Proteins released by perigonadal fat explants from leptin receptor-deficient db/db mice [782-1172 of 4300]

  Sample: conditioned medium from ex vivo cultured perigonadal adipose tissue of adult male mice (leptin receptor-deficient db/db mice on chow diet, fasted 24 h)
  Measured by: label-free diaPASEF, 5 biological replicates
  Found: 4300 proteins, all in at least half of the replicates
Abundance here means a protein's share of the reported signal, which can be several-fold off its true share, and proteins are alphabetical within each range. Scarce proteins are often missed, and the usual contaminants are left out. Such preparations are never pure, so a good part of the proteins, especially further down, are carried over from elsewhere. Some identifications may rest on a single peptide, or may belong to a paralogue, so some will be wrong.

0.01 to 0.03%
  Abhd5, 1-acylglycerol-3-phosphate O-acyltransferase ABHD5 [Q9DBL9]
  Abi1, Abl interactor 1 [Q8CBW3]
  Acaa1a, 3-ketoacyl-CoA thiolase A, peroxisomal [Q921H8]
  Acadm, Medium-chain specific acyl-CoA dehydrogenase, mitochondrial [P45952]
  Acot7, Cytosolic acyl coenzyme A thioester hydrolase [Q91V12]
  Acox1, Peroxisomal acyl-coenzyme A oxidase 1 [Q9R0H0]
  Acp1, Low molecular weight phosphotyrosine protein phosphatase [Q9D358]
  Acy3, N-acyl-aromatic-L-amino acid amidohydrolase (carboxylate-forming) [Q91XE4]
  Adamts1, A disintegrin and metalloproteinase with thrombospondin motifs 1 [P97857]
  Add1, Alpha-adducin [Q9QYC0]
  Adhfe1, Hydroxyacid-oxoacid transhydrogenase, mitochondrial [Q8R0N6]
  Adprh, ADP-ribosylhydrolase ARH1 [P54923]
  Adrm1, Proteasomal ubiquitin receptor ADRM1 [Q9JKV1]
  Adsl, Adenylosuccinate lyase [P54822]
  Aga, N(4)-(beta-N-acetylglucosaminyl)-L-asparaginase [Q64191]
  Agt, Angiotensinogen [P11859]
  Aif1, Allograft inflammatory factor 1 [O70200]
  Aimp1, Aminoacyl tRNA synthase complex-interacting multifunctional protein 1 [P31230]
  Ak1, Adenylate kinase isoenzyme 1 [Q9R0Y5]
  Akr1c13, Aldo-keto reductase family 1 member C13 [Q8VC28]
  Akr1e2, 1,5-anhydro-D-fructose reductase [Q9DCT1]
  Akr7a2, Aflatoxin B1 aldehyde reductase member 2 [Q8CG76]
  Aldh7a1, Alpha-aminoadipic semialdehyde dehydrogenase [Q9DBF1]
  Aldh9a1, 4-trimethylaminobutyraldehyde dehydrogenase [Q9JLJ2]
  Ambp, Protein AMBP [Q07456]
  Amy1, Alpha-amylase 1 [P00687]
  Anp32e, Acidic leucine-rich nuclear phosphoprotein 32 family member E [P97822]
  Ap2a2, AP-2 complex subunit alpha-2 [P17427]
  Ap2b1, AP-2 complex subunit beta [Q9DBG3]
  Arl3, ADP-ribosylation factor-like protein 3 [Q9WUL7]
  Asl, Argininosuccinate lyase [Q91YI0]
  Aspa, Aspartoacylase [Q8R3P0]
  Asrgl1, Isoaspartyl peptidase/L-asparaginase [Q8C0M9]
  Atg7, Ubiquitin-like modifier-activating enzyme ATG7 [Q9D906]
  Atp5f1b, ATP synthase F(1) complex catalytic subunit beta, mitochondrial [P56480]
  Atp6v1c1, V-type proton ATPase subunit C 1 [Q9Z1G3]
  Atp6v1h, V-type proton ATPase subunit H [Q8BVE3]
  Atxn10, Ataxin-10 [P28658]
  Auh, Methylglutaconyl-CoA hydratase, mitochondrial [Q9JLZ3]
  Bag1, BAG family molecular chaperone regulator 1 [Q60739]
  Banf1, Barrier-to-autointegration factor [O54962]
  Basp1, Brain acid soluble protein 1 [Q91XV3]
  Bcl2l1, Bcl-2-like protein 1 [Q64373]
  Bin1, Myc box-dependent-interacting protein 1 [O08539]
  Bin2, Bridging integrator 2 [D3Z6Q9]
  Bles03, UPF0696 protein C11orf68 homolog [Q8VD62]
  Bnip1, Vesicle transport protein SEC20 [Q6QD59]
  Bub3, Mitotic checkpoint protein BUB3 [Q9WVA3]
  C1qa, Complement C1q subcomponent subunit A [P98086]
  Ca1, Carbonic anhydrase 1 [P13634]
  Cab39, Calcium-binding protein 39 [Q06138]
  Camk1, Calcium/calmodulin-dependent protein kinase type 1 [Q91YS8]
  Cand1, Cullin-associated NEDD8-dissociated protein 1 [Q6ZQ38]
  Capn1, Calpain-1 catalytic subunit [O35350]
  Casp1, Caspase-1 [P29452]
  Casp8, Caspase-8 [O89110]
  Ccdc124, Coiled-coil domain-containing protein 124 [Q9D8X2]
  Ccl9, C-C motif chemokine 9 [P51670]
  Cct2, T-complex protein 1 subunit beta [P80314]
  Cct3, T-complex protein 1 subunit gamma [P80318]
  Cct5, T-complex protein 1 subunit epsilon [P80316]
  Cct6a, T-complex protein 1 subunit zeta [P80317]
  Cd36, Platelet glycoprotein 4 [Q08857]
  Cd44, CD44 antigen [P15379]
  Cd5l, CD5 antigen-like [Q9QWK4]
  Cdv3, Protein CDV3 [Q4VAA2]
  Cfd, Complement factor D [P03953]
  Clint1, Clathrin interactor 1 [Q99KN9]
  Cmc1, COX assembly mitochondrial protein homolog [Q9CPZ8]
  Coasy, Bifunctional coenzyme A synthase [Q9DBL7]
  Col1a1, Collagen alpha-1(I) chain [P11087]
  Copa, Coatomer subunit alpha [Q8CIE6]
  Copb2, Coatomer subunit beta' [O55029]
  Copg1, Coatomer subunit gamma-1 [Q9QZE5]
  Cops7a, COP9 signalosome complex subunit 7a [Q9CZ04]
  Cpn2, Carboxypeptidase N subunit 2 [Q9DBB9]
  Cpped1, Serine/threonine-protein phosphatase CPPED1 [Q8BFS6]
  Cpq, Carboxypeptidase Q [Q9WVJ3]
  Crat, Carnitine O-acetyltransferase [P47934]
  Crip1, Cysteine-rich protein 1 [P63254]
  Crkl, Crk-like protein [P47941]
  Cryab, Alpha-crystallin B chain [P23927]
  Cryz, Quinone oxidoreductase [P47199]
  Cse1l, Exportin-2 [Q9ERK4]
  Cspg4, Chondroitin sulfate proteoglycan 4 [Q8VHY0]
  Ctps2, CTP synthase 2 [P70303]
  Ctsa, Lysosomal protective protein [P16675]
  Ctsc, Dipeptidyl peptidase 1 [P97821]
  Ctsh, Pro-cathepsin H [P49935]
  Ctsl, Procathepsin L [P06797]
  Ctsz, Cathepsin Z [Q9WUU7]
  Cygb, Cytoglobin [Q9CX80]
  Dab2, Disabled homolog 2 [P98078]
  Dars1, Aspartate--tRNA ligase, cytoplasmic [Q922B2]
  Dbnl, Drebrin-like protein [Q62418]
  Dctn3, Dynactin subunit 3 [Q9Z0Y1]
  Dctn4, Dynactin subunit 4 [Q8CBY8]
  Dctn6, Dynactin subunit 6 [Q9WUB4]
  Dcun1d1, DCN1-like protein 1 [Q9QZ73]
  Dcxr, L-xylulose reductase [Q91X52]
  Ddb1, DNA damage-binding protein 1 [Q3U1J4]
  Dglucy, D-glutamate cyclase, mitochondrial [Q8BH86]
  Diablo, Diablo IAP-binding mitochondrial protein [Q9JIQ3]
  Dpysl2, Dihydropyrimidinase-related protein 2 [O08553]
  Dpysl3, Dihydropyrimidinase-related protein 3 [Q62188]
  Drap1, Dr1-associated corepressor [Q9D6N5]
  Edf1, Endothelial differentiation-related factor 1 [Q9JMG1]
  Eepd1, Endonuclease/exonuclease/phosphatase family domain-containing protein 1 [Q3TGW2]
  Efemp1, EGF-containing fibulin-like extracellular matrix protein 1 [Q8BPB5]
  Eif2a, Eukaryotic translation initiation factor 2A [Q8BJW6]
  Eif2s2, Eukaryotic translation initiation factor 2 subunit 2 [Q99L45]
  Eif2s3x, Eukaryotic translation initiation factor 2 subunit 3, X-linked [Q9Z0N1]
  Eif2s3y, Eukaryotic translation initiation factor 2 subunit 3, Y-linked [Q9Z0N2]
  Eif3c, Eukaryotic translation initiation factor 3 subunit C [Q8R1B4]
  Eif3f, Eukaryotic translation initiation factor 3 subunit F [Q9DCH4]
  Eif3i, Eukaryotic translation initiation factor 3 subunit I [Q9QZD9]
  Eif3l, Eukaryotic translation initiation factor 3 subunit L [Q8QZY1]
  Eif6, Eukaryotic translation initiation factor 6 [O55135]
  Eny2, Transcription and mRNA export factor ENY2 [Q9JIX0]
  Epn1, Epsin-1 [Q80VP1]
  Eppk1, Epiplakin [Q8R0W0]
  Eps15, Epidermal growth factor receptor substrate 15 [P42567]
  Eps15l1, Epidermal growth factor receptor substrate 15-like 1 [Q60902]
  Fam114a1, Protein Noxp20 [Q9D281]
  Farsb, Phenylalanine--tRNA ligase beta subunit [Q9WUA2]
  Fdx1, Adrenodoxin, mitochondrial [P46656]
  Fermt3, Fermitin family homolog 3 [Q8K1B8]
  Fgb, Fibrinogen beta chain [Q8K0E8]
  Fhl3, Four and a half LIM domains protein 3 [Q9R059]
  Fry, Protein furry homolog [E9Q8I9]
  Fstl1, Follistatin-related protein 1 [Q62356]
  Fus, RNA-binding protein FUS [P56959]
  G3bp2, Ras GTPase-activating protein-binding protein 2 [P97379]
  Gale, UDP-glucose 4-epimerase [Q8R059]
  Gars1, Glycine--tRNA ligase [Q9CZD3]
  Gart, Trifunctional purine biosynthetic protein adenosine-3 [Q64737]
  Gas7, Growth arrest-specific protein 7 [Q60780]
  Gatd1, Glutamine amidotransferase-like class 1 domain-containing protein 1 [Q8BFQ8]
  Gclm, Glutamate--cysteine ligase regulatory subunit [O09172]
  Gcsh, Glycine cleavage system H protein, mitochondrial [Q91WK5]
  Get3, ATPase GET3 [O54984]
  Gfer, FAD-linked sulfhydryl oxidase ALR [P56213]
  Gfus, GDP-L-fucose synthase [P23591]
  Gm2a, Ganglioside GM2 activator [Q60648]
  Gnai1, Guanine nucleotide-binding protein G(i) subunit alpha-1 [B2RSH2]
  Gnpda1, Glucosamine-6-phosphate deaminase 1 [O88958]
  Got2, Aspartate aminotransferase, mitochondrial [P05202]
  Gpc1, Glypican-1 [Q9QZF2]
  Gphn, Gephyrin [Q8BUV3]
  Gpnmb, Transmembrane glycoprotein NMB [Q99P91]
  Gps1, COP9 signalosome complex subunit 1 [Q99LD4]
  Gstk1, Glutathione S-transferase kappa 1 [Q9DCM2]
  Gstm6, Glutathione S-transferase Mu 6 [O35660]
  Gstm7, Glutathione S-transferase Mu 7 [Q80W21]
  Gusb, Beta-glucuronidase [P12265]
  H1-5, Histone H1.5 [P43276]
  H2-D1, H-2 class I histocompatibility antigen, D-K alpha chain [P14426]
  H6pd, GDH/6PGL endoplasmic bifunctional protein [Q8CFX1]
  Hcls1, Hematopoietic lineage cell-specific protein [P49710]
  Hddc2, 5'-deoxynucleotidase HDDC2 [Q3SXD3]
  Hdgf, Hepatoma-derived growth factor [P51859]
  Hdlbp, Vigilin [Q8VDJ3]
  Hfe, Hereditary hemochromatosis protein homolog [P70387]
  Hmgb3, High mobility group protein B3 [O54879]
  Hnmt, Histamine N-methyltransferase [Q91VF2]
  Hpcal1, Hippocalcin-like protein 1 [P62748]
  Hs1bp3, HCLS1-binding protein 3 [Q3TC93]
  Hsph1, Heat shock protein 105 kDa [Q61699]
  Hyi, Putative hydroxypyruvate isomerase [Q8R1F5]
  Hypk, Huntingtin-interacting protein K [Q9CR41]
  Iah1, Isoamyl acetate-hydrolyzing esterase 1 homolog [Q9DB29]
  Ide, Insulin-degrading enzyme [Q9JHR7]
  Idh2, Isocitrate dehydrogenase [NADP], mitochondrial [P54071]
  Ifi35, Interferon-induced 35 kDa protein homolog [Q9D8C4]
  Igbp1, Immunoglobulin-binding protein 1 [Q61249]
  Igfals, Insulin-like growth factor-binding protein complex acid labile subunit [P70389]
  Igfbp5, Insulin-like growth factor-binding protein 5 [Q07079]
  Igkv6-17, Immunoglobulin kappa chain variable 6-17 [P01633]
  Il1rap, Interleukin-1 receptor accessory protein [Q61730]
  Impa1, Inositol monophosphatase 1 [O55023]
  Isca2, Iron-sulfur cluster assembly 2 homolog, mitochondrial [Q9DCB8]
  Islr, Immunoglobulin superfamily containing leucine-rich repeat protein [Q6GU68]
  Isoc2a, Isochorismatase domain-containing protein 2A [P85094]
  Itih1, Inter-alpha-trypsin inhibitor heavy chain H1 [Q61702]
  Itih2, Inter-alpha-trypsin inhibitor heavy chain H2 [Q61703]
  Itih4, Inter alpha-trypsin inhibitor, heavy chain 4 [A6X935]
  Jpt2, Jupiter microtubule associated homolog 2 [Q6PGH2]
  Lamtor1, Ragulator complex protein LAMTOR1 [Q9CQ22]
  Lamtor2, Ragulator complex protein LAMTOR2 [Q9JHS3]
  Lamtor3, Ragulator complex protein LAMTOR3 [O88653]
  Lbp, Lipopolysaccharide-binding protein [Q61805]
  Lgmn, Legumain [O89017]
  Lrpap1, Alpha-2-macroglobulin receptor-associated protein [P55302]
  Lsm5, U6 snRNA-associated Sm-like protein LSm5 [P62322]
  Lsp1, Lymphocyte-specific protein 1 [P19973]
  Ltbp4, Latent-transforming growth factor beta-binding protein 4 [Q8K4G1]
  Lxn, Latexin [P70202]
  Lyplal1, Lysophospholipase-like protein 1 [Q3UFF7]
  Manf, Mesencephalic astrocyte-derived neurotrophic factor [Q9CXI5]
  Map2k1, Dual specificity mitogen-activated protein kinase kinase 1 [P31938]
  Mapk1, Mitogen-activated protein kinase 1 [P63085]
  Mat2b, Methionine adenosyltransferase 2 subunit beta [Q99LB6]
  Mcee, Methylmalonyl-CoA epimerase, mitochondrial [Q9D1I5]
  Mrc1, Macrophage mannose receptor 1 [Q61830]
  Msto1, Protein misato homolog 1 [Q2YDW2]
  Mt1, Metallothionein-1 [P02802]
  Mtap, S-methyl-5'-thioadenosine phosphorylase [Q9CQ65]
  Mtdh, Protein LYRIC [Q80WJ7]
  Mug2, Murinoglobulin-2 [P28666]
  Mxra8, Matrix remodeling-associated protein 8 [Q9DBV4]
  Myg1, MYG1 exonuclease [Q9JK81]
  Myl12b, Myosin regulatory light chain 12B [Q3THE2]
  Mylk, Myosin light chain kinase, smooth muscle [Q6PDN3]
  Nans, N-acetylneuraminate-9-phosphate synthase [Q99J77]
  Napa, Alpha-soluble NSF attachment protein [Q9DB05]
  Napg, Gamma-soluble NSF attachment protein [Q9CWZ7]
  Nasp, Nuclear autoantigenic sperm protein [Q99MD9]
  Naxd, ATP-dependent (S)-NAD(P)H-hydrate dehydratase [Q9CZ42]
  Necap2, Adaptin ear-binding coat-associated protein 2 [Q9D1J1]
  Nectin2, Nectin-2 [P32507]
  Nedd4, E3 ubiquitin-protein ligase NEDD4 [P46935]
  Nedd8, Ubiquitin-like protein NEDD8 [P29595]
  Nek9, Serine/threonine-protein kinase Nek9 [Q8K1R7]
  Nes, Nestin [Q6P5H2]
  Niban2, Protein Niban 2 [Q8R1F1]
  Nif3l1, NIF3-like protein 1 [Q9EQ80]
  Nle1, Notchless protein homolog 1 [Q8VEJ4]
  Nqo2, Ribosyldihydronicotinamide dehydrogenase [quinone] [Q9JI75]
  Nudc, Nuclear migration protein nudC [O35685]
  Nudcd2, NudC domain-containing protein 2 [Q9CQ48]
  Nudt16, U8 snoRNA-decapping enzyme [Q6P3D0]
  Nudt2, Bis(5'-nucleosyl)-tetraphosphatase [asymmetrical] [P56380]
  Nxpe2, NXPE family member 2 [Q3U095]
  Oat, Ornithine aminotransferase, mitochondrial [P29758]
  Ogdh, 2-oxoglutarate dehydrogenase complex component E1 [Q60597]
  Osbpl9, Oxysterol-binding protein-related protein 9 [A2A8Z1]
  Otud6b, Deubiquitinase OTUD6B [Q8K2H2]
  Pa2g4, Proliferation-associated protein 2G4 [P50580]
  Pabpc1, Polyadenylate-binding protein 1 [P29341]
  Pafah1b1, Platelet-activating factor acetylhydrolase IB subunit beta [P63005]
  Paics, Bifunctional phosphoribosylaminoimidazole carboxylase/phosphoribosylaminoimidazole succinocarboxamide synthetase [Q9DCL9]
  Pck1, Phosphoenolpyruvate carboxykinase, cytosolic [GTP] [Q9Z2V4]
  Pcolce, Procollagen C-endopeptidase enhancer 1 [Q61398]
  Pdcd10, Programmed cell death protein 10 [Q8VE70]
  Pdcd6ip, Programmed cell death 6-interacting protein [Q9WU78]
  Pdha1, Pyruvate dehydrogenase E1 component subunit alpha, somatic form, mitochondrial [P35486]
  Pdhx, Pyruvate dehydrogenase protein X component, mitochondrial [Q8BKZ9]
  Pdia4, Protein disulfide-isomerase A4 [P08003]
  Pdlim5, PDZ and LIM domain protein 5 [Q8CI51]
  Pdxdc1, Pyridoxal-dependent decarboxylase domain-containing protein 1 [Q99K01]
  Pf4, Platelet factor 4 [Q9Z126]
  Pfdn2, Prefoldin subunit 2 [O70591]
  Pfdn6, Prefoldin subunit 6 [Q03958]
  Pglyrp2, N-acetylmuramoyl-L-alanine amidase [Q8VCS0]
  Pgp, Glycerol-3-phosphate phosphatase [Q8CHP8]
  Pi16, Peptidase inhibitor 16 [Q9ET66]
  Pin1, Peptidyl-prolyl cis-trans isomerase NIMA-interacting 1 [Q9QUR7]
  Pin4, Peptidyl-prolyl cis-trans isomerase NIMA-interacting 4 [Q9CWW6]
  Plaa, Phospholipase A-2-activating protein [P27612]
  Plec, Plectin [Q9QXS1]
  Plpbp, Pyridoxal phosphate homeostasis protein [Q9Z2Y8]
  Pnpla2, Patatin-like phospholipase domain-containing protein 2 [Q8BJ56]
  Pon1, Serum paraoxonase/arylesterase 1 [P52430]
  Postn, Periostin [Q62009]
  Ppa2, Inorganic pyrophosphatase 2, mitochondrial [Q91VM9]
  Ppcs, Phosphopantothenate--cysteine ligase [Q8VDG5]
  Ppid, Peptidyl-prolyl cis-trans isomerase D [Q9CR16]
  Ppp1r7, Protein phosphatase 1 regulatory subunit 7 [Q3UM45]
  Ppp2r1b, Serine/threonine-protein phosphatase 2A 65 kDa regulatory subunit A beta isoform [Q7TNP2]
  Ppp2r2a, Serine/threonine-protein phosphatase 2A 55 kDa regulatory subunit B alpha isoform [Q6P1F6]
  Ppp3cb, Serine/threonine-protein phosphatase 2B catalytic subunit beta isoform [P48453]
  Prkar1a, cAMP-dependent protein kinase type I-alpha regulatory subunit [Q9DBC7]
  Prmt5, Protein arginine N-methyltransferase 5 [Q8CIG8]
  Procr, Endothelial protein C receptor [Q64695]
  Prps1, Ribose-phosphate pyrophosphokinase 1 [Q9D7G0]
  Psma4, Proteasome subunit alpha type-4 [Q9R1P0]
  Psmb6, Proteasome subunit beta type-6 [Q60692]
  Psmb7, Proteasome subunit beta type-7 [P70195]
  Psmb9, Proteasome subunit beta type-9 [P28076]
  Psmc1, 26S proteasome regulatory subunit 4 [P62192]
  Psmc3, 26S proteasome regulatory subunit 6A [O88685]
  Psmc6, 26S proteasome regulatory subunit 10B [P62334]
  Psmd12, 26S proteasome non-ATPase regulatory subunit 12 [Q9D8W5]
  Psmd13, 26S proteasome non-ATPase regulatory subunit 13 [Q9WVJ2]
  Psmd14, 26S proteasome non-ATPase regulatory subunit 14 [O35593]
  Psmd2, 26S proteasome non-ATPase regulatory subunit 2 [Q8VDM4]
  Psmd3, 26S proteasome non-ATPase regulatory subunit 3 [P14685]
  Psmd4, 26S proteasome non-ATPase regulatory subunit 4 [O35226]
  Psmd5, 26S proteasome non-ATPase regulatory subunit 5 [Q8BJY1]
  Psmd6, 26S proteasome non-ATPase regulatory subunit 6 [Q99JI4]
  Psmd8, 26S proteasome non-ATPase regulatory subunit 8 [Q9CX56]
  Ptbp1, Polypyrimidine tract-binding protein 1 [P17225]
  Ptgr1, Prostaglandin reductase 1 [Q91YR9]
  Ptk2b, Protein-tyrosine kinase 2-beta [Q9QVP9]
  Ptms, Parathymosin [Q9D0J8]
  Ptp4a2, Protein tyrosine phosphatase type IVA 2 [O70274]
  Ptpn11, Tyrosine-protein phosphatase non-receptor type 11 [P35235]
  Pts, 6-pyruvoyl tetrahydrobiopterin synthase [Q9R1Z7]
  Puf60, Poly(U)-binding-splicing factor PUF60 [Q3UEB3]
  Pvalb, Parvalbumin alpha [P32848]
  Qki, KH domain-containing RNA-binding protein QKI [Q9QYS9]
  Rab5c, Ras-related protein Rab-5C [P35278]
  Rad23b, UV excision repair protein RAD23 homolog B [P54728]
  Rars1, Arginine--tRNA ligase, cytoplasmic [Q9D0I9]
  Rbm8a, RNA-binding protein 8A [Q9CWZ3]
  Rgcc, Regulator of cell cycle RGCC [Q9DBX1]
  Rgma, Repulsive guidance molecule A [Q6PCX7]
  Rgs10, Regulator of G-protein signaling 10 [Q9CQE5]
  Rmdn3, Regulator of microtubule dynamics protein 3 [Q3UJU9]
  Rpl10a, Large ribosomal subunit protein uL1 [P53026]
  Rpl11, Large ribosomal subunit protein uL5 [Q9CXW4]
  Rpl18, Large ribosomal subunit protein eL18 [P35980]
  Rpl22, Large ribosomal subunit protein eL22 [P67984]
  Rpl31, Large ribosomal subunit protein eL31 [P62900]
  Rpl4, Large ribosomal subunit protein uL4 [Q9D8E6]
  Rpl7a, Large ribosomal subunit protein eL8 [P12970]
  Rps13, Small ribosomal subunit protein uS15 [P62301]
  Rps20, Small ribosomal subunit protein uS10 [P60867]
  Rps25, Small ribosomal subunit protein eS25 [P62852]
  Rps26, Small ribosomal subunit protein eS26 [P62855]
  Rps5, Small ribosomal subunit protein uS7 [P97461]
  Rtf2, Replication termination factor 2 [Q99K95]
  S100a1, Protein S100-A1 [P56565]
  Sae1, SUMO-activating enzyme subunit 1 [Q9R1T2]
  Sdha, Succinate dehydrogenase [ubiquinone] flavoprotein subunit, mitochondrial [Q8K2B3]
  Sec31a, Protein transport protein Sec31A [Q3UPL0]
  Selenop, Selenoprotein P [P70274]
  Sephs1, Selenide, water dikinase 1 [Q8BH69]
  Septin10, Septin-10 [Q8C650]
  Septin11, Septin-11 [Q8C1B7]
  Septin2, Septin-2 [P42208]
  Septin8, Septin-8 [Q8CHH9]
  Septin9, Septin-9 [Q80UG5]
  Serbp1, SERPINE1 mRNA-binding protein 1 [Q9CY58]
  Serpinb1a, Leukocyte elastase inhibitor A [Q9D154]
  Serpinf2, Alpha-2-antiplasmin [Q61247]
  Serpinh1, Serpin H1 [P19324]
  Setd7, Histone-lysine N-methyltransferase SETD7 [Q8VHL1]
  Sf1, Splicing factor 1 [Q64213]
  Sfpq, Splicing factor, proline- and glutamine-rich [Q8VIJ6]
  Sh3glb1, Endophilin-B1 [Q9JK48]
  Sh3kbp1, SH3 domain-containing kinase-binding protein 1 [Q8R550]
  Sirpa, Tyrosine-protein phosphatase non-receptor type substrate 1 [P97797]
  Slc27a1, Long-chain fatty acid transport protein 1 [Q60714]
  Smoc2, SPARC-related modular calcium-binding protein 2 [Q8CD91]
  Snrpd3, Small nuclear ribonucleoprotein Sm D3 [P62320]
  Snrpg, Small nuclear ribonucleoprotein G [P62309]
  Snx12, Sorting nexin-12 [O70493]
  Sord, Sorbitol dehydrogenase [Q64442]
  Spr, Sepiapterin reductase [Q64105]
  Srsf1, Serine/arginine-rich splicing factor 1 [Q6PDM2]
  Ssb, Lupus La protein homolog [P32067]
  Stard5, StAR-related lipid transfer protein 5 [Q9EPQ7]
  Suclg2, Succinate--CoA ligase [GDP-forming] subunit beta, mitochondrial [Q9Z2I8]
  Sumo1, Small ubiquitin-related modifier 1 [P63166]
  Tbc1d13, TBC1 domain family member 13 [Q8R3D1]
  Tcn2, Transcobalamin-2 [O88968]
  Tcp1, T-complex protein 1 subunit alpha [P11983]
  Tecr, Very-long-chain enoyl-CoA reductase [Q9CY27]
  Tgm2, Protein-glutamine gamma-glutamyltransferase 2 [P21981]
  Thop1, Thimet oligopeptidase [Q8C1A5]
  Timm50, Mitochondrial import inner membrane translocase subunit TIM50 [Q9D880]
  Tln2, Talin-2 [Q71LX4]
  Tmod1, Tropomodulin-1 [P49813]
  Tpmt, Thiopurine S-methyltransferase [O55060]
  Tsc22d3, TSC22 domain family protein 3 [Q9Z2S7]
  Tsnax, Translin-associated protein X [Q9QZE7]
  Twf2, Twinfilin-2 [Q9Z0P5]
  Txn2, Thioredoxin, mitochondrial [P97493]
  Txndc12, Thioredoxin domain-containing protein 12 [Q9CQU0]
  Uap1, UDP-N-acetylhexosamine pyrophosphorylase [Q91YN5]
  Uba5, Ubiquitin-like modifier-activating enzyme 5 [Q8VE47]
  Ube2d2/Ube2d3, Ubiquitin-conjugating enzyme E2 D2 [P62838]
  Ube2g1, Ubiquitin-conjugating enzyme E2 G1 [P62254]
  Ube2h, Ubiquitin-conjugating enzyme E2 H [P62257]
  Ubfd1, Ubiquitin domain-containing protein UBFD1 [Q78JW9]
  Ubqln1, Ubiquilin-1 [Q8R317]
  Ubqln2, Ubiquilin-2 [Q9QZM0]
  Ubxn1, UBX domain-containing protein 1 [Q922Y1]
  Uchl3, Ubiquitin carboxyl-terminal hydrolase isozyme L3 [Q9JKB1]
  Vac14, Protein VAC14 homolog [Q80WQ2]
  Vars1, Valine--tRNA ligase [Q9Z1Q9]
  Vcam1, Vascular cell adhesion protein 1 [P29533]
  Vps13b, Intermembrane lipid transfer protein VPS13B [Q80TY5]
  Vps25, Vacuolar protein-sorting-associated protein 25 [Q9CQ80]
  Vps45, Vacuolar protein sorting-associated protein 45 [P97390]
  Wars1, Tryptophan--tRNA ligase, cytoplasmic [P32921]
  Wdr11, WD repeat-containing protein 11 [Q8K1X1]
  Ybx3, Y-box-binding protein 3 [Q9JKB3]
  Zbtb8os, Protein archease [Q505B7]
  Zyx, Zyxin [Q62523]